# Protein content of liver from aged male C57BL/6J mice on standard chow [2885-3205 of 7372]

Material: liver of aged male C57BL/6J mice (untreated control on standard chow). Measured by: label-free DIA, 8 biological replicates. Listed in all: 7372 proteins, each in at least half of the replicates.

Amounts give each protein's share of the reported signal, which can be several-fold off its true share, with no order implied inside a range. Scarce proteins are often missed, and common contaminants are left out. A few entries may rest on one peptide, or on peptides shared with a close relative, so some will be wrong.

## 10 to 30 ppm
symbol	description
Abcb8	Mitochondrial potassium channel ATP-binding subunit
Abcd1	ATP-binding cassette sub-family D member 1
Abcd2	ATP-binding cassette sub-family D member 2
Abhd12	Lysophosphatidylserine lipase ABHD12
Abhd15	Protein ABHD15
Actbl2	Beta-actin-like protein 2
Actl6a	Actin-like protein 6A
Add1	Alpha-adducin
Add3	Gamma-adducin
Adpgk	ADP-dependent glucokinase
Ago2	Protein argonaute-2
Ahctf1	Protein ELYS
Ahsa2	Activator of 90 kDa heat shock protein ATPase homolog 2
Aifm2	Ferroptosis suppressor protein 1
Als2	Alsin
Amdhd2	N-acetylglucosamine-6-phosphate deacetylase
Ampd2	AMP deaminase 2
Amy1/Amy2a5	Alpha-amylase 1
Ankle2	Ankyrin repeat and LEM domain-containing protein 2
Ap3m1	AP-3 complex subunit mu-1
Araf	Serine/threonine-protein kinase A-Raf
Arfgef2	Brefeldin A-inhibited guanine nucleotide-exchange protein 2
Arhgef12	Rho guanine nucleotide exchange factor 12
Arl3	ADP-ribosylation factor-like protein 3
Arvcf	Splicing regulator ARVCF
Atl1/Atl3	Atlastin-1
Atp6ap1	V-type proton ATPase subunit S1
Atp6v1c1	V-type proton ATPase subunit C 1
Babam1	BRISC and BRCA1-A complex member 1
Babam2	BRISC and BRCA1-A complex member 2
Bid	BH3-interacting domain death agonist
Bin1	Myc box-dependent-interacting protein 1
Bin2/Bin1/Amph	Bridging integrator 2
Bles03	UPF0696 protein C11orf68 homolog
Brcc3	Lys-63-specific deubiquitinase BRCC36
Bri3bp	BRI3-binding protein
C1rl	Complement C1r subcomponent-like protein
Camsap2	Calmodulin-regulated spectrin-associated protein 2
Cask	Peripheral plasma membrane protein CASK
Casp8	Caspase-8
Ccdc51	Mitochondrial potassium channel
Ccdc93	Coiled-coil domain-containing protein 93
Ccz1	Vacuolar fusion protein CCZ1 homolog
Cd1d1	Antigen-presenting glycoprotein CD1d1
Cdc42ep1	Cdc42 effector protein 1
Cdc5l	Cell division cycle 5-like protein
Cdh1	Cadherin-1
Cdk5	Cyclin-dependent kinase 5
Cds2	Phosphatidate cytidylyltransferase 2
Chac2	Putative glutathione-specific gamma-glutamylcyclotransferase 2
Chd4	Chromodomain-helicase-DNA-binding protein 4
Cherp	Calcium homeostasis endoplasmic reticulum protein
Chkb	Choline/ethanolamine kinase
Clcc1	Chloride channel CLIC-like protein 1
Clec2d	C-type lectin domain family 2 member D
Cnih4	Protein cornichon homolog 4
Cnot1	CCR4-NOT transcription complex subunit 1
Cnp	2',3'-cyclic-nucleotide 3'-phosphodiesterase
Cog5	Conserved oligomeric Golgi complex subunit 5
Col1a1	Collagen alpha-1(I) chain
Commd1	COMM domain-containing protein 1
Commd2	COMM domain-containing protein 2
Commd3	COMM domain-containing protein 3
Commd6	COMM domain-containing protein 6
Cox7a2l	Cytochrome c oxidase subunit 7A2-like, mitochondrial
Creld1	Protein disulfide isomerase Creld1
Crls1	Cardiolipin synthase (CMP-forming)
Cryzl1	Quinone oxidoreductase-like protein 1
Csk	Tyrosine-protein kinase CSK
Csnk2a2	Casein kinase II subunit alpha'
Cstf2/Cstf2t	Cleavage stimulation factor subunit 2
Cul4b/Cul4a	Cullin-4B
Cyria/Cyrib	CYFIP-related Rac1 interactor A
Dctn4	Dynactin subunit 4
Ddx42	ATP-dependent RNA helicase DDX42
Dgat1	Diacylglycerol O-acyltransferase 1
Dhodh	Dihydroorotate dehydrogenase (quinone), mitochondrial
Dhx29	ATP-dependent RNA helicase DHX29
Dio1	Type I iodothyronine deiodinase
Dis3l2	DIS3-like exonuclease 2
Dnah1	Dynein axonemal heavy chain 1
Dnajb1	DnaJ homolog subfamily B member 1
Dnajc7	DnaJ homolog subfamily C member 7
Dr1	Protein Dr1
Dsc2	Desmocollin-2
Dtd2	D-aminoacyl-tRNA deacylase 2
Ece1	Endothelin-converting enzyme 1
Eif2b1	Translation initiation factor eIF2B subunit alpha
Eml4	Echinoderm microtubule-associated protein-like 4
Ephb6	Ephrin type-B receptor 6
Eps15	Epidermal growth factor receptor substrate 15
Erc1	ELKS/Rab6-interacting/CAST family member 1
Esyt2	Extended synaptotagmin-2
F9	Coagulation factor IX
Fam210a	Protein FAM210A
Fbxo3	F-box only protein 3
Fcer1g	High affinity immunoglobulin epsilon receptor subunit gamma
Fhip2a	FHF complex subunit HOOK interacting protein 2A
Fmr1/Fxr1/Fxr2	Fragile X messenger ribonucleoprotein 1
Fn3krp	Ketosamine-3-kinase
Fnta	Protein farnesyltransferase/geranylgeranyltransferase type-1 subunit alpha
Gdpgp1	GDP-D-glucose phosphorylase 1
Ghr	Growth hormone receptor
Gltpd2	Glycolipid transfer protein domain-containing protein 2
Gmpr2	GMP reductase 2
Gnl1	Guanine nucleotide-binding protein-like 1
Gns	N-acetylglucosamine-6-sulfatase
Golim4	Golgi integral membrane protein 4
Gopc	Golgi-associated PDZ and coiled-coil motif-containing protein
Gosr1	Golgi SNAP receptor complex member 1
Grb14	Growth factor receptor-bound protein 14
Gtf2i	General transcription factor II-I
Gtpbp1	GTP-binding protein 1
Gvin1	Interferon-induced very large GTPase 1
H3c1/H3c2	Histone H3.1
Habp4	Intracellular hyaluronan-binding protein 4
Hcls1	Hematopoietic lineage cell-specific protein
Hdgfl2	Hepatoma-derived growth factor-related protein 2
Herpud1	Homocysteine-responsive endoplasmic reticulum-resident ubiquitin-like domain member 1 protein
Hint3	Adenosine 5'-monophosphoramidase HINT3
Hmox1	Heme oxygenase 1
Hs1bp3	HCLS1-binding protein 3
Htra4/Htra2	Serine protease HTRA4
Huwe1	E3 ubiquitin-protein ligase HUWE1
Hypk	Huntingtin-interacting protein K
Ibtk	Inhibitor of Bruton tyrosine kinase
Icam1	Intercellular adhesion molecule 1
Ifi211/Ifi204/Ifi205a	Interferon-activable protein 211
Ighv1-62-3/Ighv1-72	Ig heavy chain V region 1-62-3
Inf2	Inverted formin-2
Inpp1	Inositol polyphosphate 1-phosphatase
Itm2b	Integral membrane protein 2B
Jakmip3	Janus kinase and microtubule-interacting protein 3
Kank2	KN motif and ankyrin repeat domain-containing protein 2
Kiaa1671	Uncharacterized protein KIAA1671
Kif1b	Kinesin-like protein KIF1B
Klc4	Kinesin light chain 4
Klkb1	Plasma kallikrein
Kras	GTPase KRas
Lamtor1	Ragulator complex protein LAMTOR1
Larp4b	La-related protein 4B
Lars2	Probable leucine--tRNA ligase, mitochondrial
Lgals8	Galectin-8
Limd2/Lima1	LIM domain-containing protein 2
Lims1	LIM and senescent cell antigen-like-containing domain protein 1
Lims2	LIM and senescent cell antigen-like-containing domain protein 2
Lmf2	Lipase maturation factor 2
Lsm3	U6 snRNA-associated Sm-like protein LSm3
Macf1	Microtubule-actin cross-linking factor 1, isoforms 1/2/3/4
Man2b2	Epididymis-specific alpha-mannosidase
Man2c1	Alpha-mannosidase 2C1
Map1s	Microtubule-associated protein 1S
Map2k4	Dual specificity mitogen-activated protein kinase kinase 4
Mapk9	Mitogen-activated protein kinase 9
Marcksl1	MARCKS-related protein
Mboat7	Membrane-bound acylglycerophosphatidylinositol O-acyltransferase MBOAT7
Mgat2	Alpha-1,6-mannosyl-glycoprotein 2-beta-N-acetylglucosaminyltransferase
Miga2	Mitoguardin 2
Mmgt1	ER membrane protein complex subunit 5
Mob2	MOB kinase activator 2
Mob4	MOB-like protein phocein
Mospd2	Motile sperm domain-containing protein 2
Mpv17	Mitochondrial inner membrane protein Mpv17
Mrpl1	Large ribosomal subunit protein uL1m
Mrpl10	Large ribosomal subunit protein uL10m
Mrpl28	Large ribosomal subunit protein bL28m
Mrpl32	Large ribosomal subunit protein bL32m
Mrpl40	Large ribosomal subunit protein mL40
Mrpl43	Large ribosomal subunit protein mL43
Mrpl44	Large ribosomal subunit protein mL44
Mrpl48	Large ribosomal subunit protein mL48
Mrpl53	Large ribosomal subunit protein mL53
Mrps18b	Small ribosomal subunit protein mS40
Mtif2	Translation initiation factor IF-2, mitochondrial
Mtif3	Translation initiation factor IF-3, mitochondrial
Myef2	Myelin expression factor 2
Myo3b	Myosin-IIIb
Naa10	N-alpha-acetyltransferase 10
Nadk	NAD kinase
Nadsyn1	Glutamine-dependent NAD(+) synthetase
Nckap1	Nck-associated protein 1
Ndufaf1	Complex I intermediate-associated protein 30, mitochondrial
Ngp	Neutrophilic granule protein
Nlrx1	NLR family member X1
Nptn	Neuroplastin
Nubpl	Iron-sulfur cluster transfer protein NUBPL
Nup210	Nuclear pore membrane glycoprotein 210
Orm1	Alpha-1-acid glycoprotein 1
Osbpl9	Oxysterol-binding protein-related protein 9
Osgep	tRNA N6-adenosine threonylcarbamoyltransferase
Oxa1l	Mitochondrial inner membrane protein OXA1L
P01654	Ig kappa chain V-III region PC 2880/PC 1229
P01801	Ig heavy chain V-III region J606
Pak1/Pak2	Serine/threonine-protein kinase PAK 1
Pakap	PALM2-AKAP2 fusion protein
Parl	Presenilin-associated rhomboid-like protein, mitochondrial
Parp3	Protein mono-ADP-ribosyltransferase PARP3
Pawr	PRKC apoptosis WT1 regulator protein
Pcna	Proliferating cell nuclear antigen
Pfdn1	Prefoldin subunit 1
Pfdn5	Prefoldin subunit 5
Pfkm	ATP-dependent 6-phosphofructokinase, muscle type
Pgpep1	Pyroglutamyl-peptidase 1
Phka2	Phosphorylase b kinase regulatory subunit alpha, liver isoform
Phlda1	Pleckstrin homology-like domain family A member 1
Pi4k2a	Phosphatidylinositol 4-kinase type 2-alpha
Pisd	Phosphatidylserine decarboxylase proenzyme, mitochondrial
Plcg1	1-phosphatidylinositol 4,5-bisphosphate phosphodiesterase gamma-1
Plekha6	Pleckstrin homology domain-containing family A member 6
Polr2c	DNA-directed RNA polymerase II subunit RPB3
Ppfibp2/Ppfibp1	Liprin-beta-2
Ppip5k2	Inositol hexakisphosphate and diphosphoinositol-pentakisphosphate kinase 2
Ppp1r12a	Protein phosphatase 1 regulatory subunit 12A
Ppp1r21	Protein phosphatase 1 regulatory subunit 21
Ppp2ca	Serine/threonine-protein phosphatase 2A catalytic subunit alpha isoform
Ppp3ca	Protein phosphatase 3 catalytic subunit alpha
Ppp3cb/Ppp3ca	Serine/threonine-protein phosphatase 2B catalytic subunit beta isoform
Ppp4r2	Serine/threonine-protein phosphatase 4 regulatory subunit 2
Ppp6c	Serine/threonine-protein phosphatase 6 catalytic subunit
Ppp6r1	Serine/threonine-protein phosphatase 6 regulatory subunit 1
Ppt2	Lysosomal thioesterase PPT2
Prkaa1	5'-AMP-activated protein kinase catalytic subunit alpha-1
Prkra	Interferon-inducible double-stranded RNA-dependent protein kinase activator A
Prorsd1	Prolyl-tRNA synthetase associated domain-containing protein 1
Proz	Vitamin K-dependent protein Z
Prpf6	Pre-mRNA-processing factor 6
Prrc2c/Prrc2b/Prrc2a	Protein PRRC2C
Prune1	Exopolyphosphatase PRUNE1
Ptprd	Receptor-type tyrosine-protein phosphatase delta
Rab43	Ras-related protein Rab-43
Rabif	Guanine nucleotide exchange factor MSS4
Ralb	Ras-related protein Ral-B
Ranbp2	E3 SUMO-protein ligase RanBP2
Rap2c	Ras-related protein Rap-2c
Rbbp7	Histone-binding protein RBBP7
Rbm17	Splicing factor 45
Rcc2	Protein RCC2
Rdh10	Retinol dehydrogenase 10
Rdh14	Retinol dehydrogenase 14
Reep3	Receptor expression-enhancing protein 3
Rnmt	mRNA cap guanine-N(7) methyltransferase
Rpl22l1	Ribosomal protein eL22-like 1
Sars2	Serine--tRNA ligase, mitochondrial
Scrib	Protein scribble homolog
Sdc4	Syndecan-4
Septin4	Septin-4
Serpina3n	Serine protease inhibitor A3N
Setd3	Actin-histidine N-methyltransferase
Sf3b5	Splicing factor 3B subunit 5
Sfxn3	Sideroflexin-3
Sgpp1	Sphingosine-1-phosphate phosphatase 1
Sigirr	Single Ig IL-1-related receptor
Slc16a10	Monocarboxylate transporter 10
Slc35f6	Solute carrier family 35 member F6
Slc39a14	Metal cation symporter ZIP14
Slc39a7	Zinc transporter SLC39A7
Slc47a1	Multidrug and toxin extrusion protein 1
Slc4a4	Electrogenic sodium bicarbonate cotransporter 1
Smarca5	SWI/SNF-related matrix-associated actin-dependent regulator of chromatin subfamily A member 5
Smu1	WD40 repeat-containing protein SMU1
Smurf1	E3 ubiquitin-protein ligase SMURF1
Snap29	Synaptosomal-associated protein 29
Snrnp40	U5 small nuclear ribonucleoprotein 40 kDa protein
Snrpb2	U2 small nuclear ribonucleoprotein B''
Sntb2/Sntb1	Beta-2-syntrophin
Snw1	SNW domain-containing protein 1
Sptb/Sptbn1	Spectrin beta chain, erythrocytic
Srsf9	Serine/arginine-rich splicing factor 9
Stam	Signal transducing adapter molecule 1
Stub1	E3 ubiquitin-protein ligase CHIP
Stx8	Syntaxin-8
Stxbp2	Syntaxin-binding protein 2
Supt5h	Transcription elongation factor SPT5
Svil	Supervillin
Tap1	Antigen peptide transporter 1
Tap2	Antigen peptide transporter 2
Tbc1d9b	TBC1 domain family member 9B
Tia1/Tial1	Cytotoxic granule associated RNA binding protein TIA1
Tigar	Fructose-2,6-bisphosphatase TIGAR
Timm29	Mitochondrial import inner membrane translocase subunit Tim29
Timmdc1	Complex I assembly factor TIMMDC1, mitochondrial
Tiprl	TIP41-like protein
Tjp3	Tight junction protein ZO-3
Tm9sf1	Transmembrane 9 superfamily member 1
Tmem115	Transmembrane protein 115
Tmem120a	Transmembrane protein 120A
Tmem86b	Lysoplasmalogenase TMEM86B
Tmod1/Tmod3	Tropomodulin-1
Tmx3	Protein disulfide-isomerase TMX3
Tnpo3	Transportin-3
Tns2	Tensin-2
Tomm34	Mitochondrial import receptor subunit TOM34
Tpr	Nucleoprotein TPR
Trappc2	Trafficking protein particle complex subunit 2
Trmt112	Multifunctional methyltransferase subunit TRM112-like protein
Tspan31	Tetraspanin-31
Tuba3a/Tuba1a	Tubulin alpha-3 chain
Tuba8	Tubulin alpha-8 chain
Ube2g1	Ubiquitin-conjugating enzyme E2 G1
Ube2j1	Ubiquitin-conjugating enzyme E2 J1
Ube2l6	Ubiquitin/ISG15-conjugating enzyme E2 L6
Ube2v2	Ubiquitin-conjugating enzyme E2 variant 2
Ubl5	Ubiquitin-like protein 5
Ublcp1	Ubiquitin-like domain-containing CTD phosphatase 1
Ubxn2b	UBX domain-containing protein 2B
Uck1	Uridine-cytidine kinase 1
Usp24	Ubiquitin carboxyl-terminal hydrolase 24
Usp7	Ubiquitin carboxyl-terminal hydrolase 7
Vac14	Protein VAC14 homolog
Vasp	Vasodilator-stimulated phosphoprotein
Vbp1	Prefoldin subunit 3
Vcpip1	Deubiquitinating protein VCPIP1
Vps13c	Intermembrane lipid transfer protein VPS13C
Vps52	Vacuolar protein sorting-associated protein 52 homolog
Vti1b	Vesicle transport through interaction with t-SNAREs homolog 1B
Wasf2	Actin-binding protein WASF2
Washc1	WASH complex subunit 1
Wdr91	WD repeat-containing protein 91
Yipf3	Protein YIPF3
Zfr	Zinc finger RNA-binding protein
Znrd2	Protein ZNRD2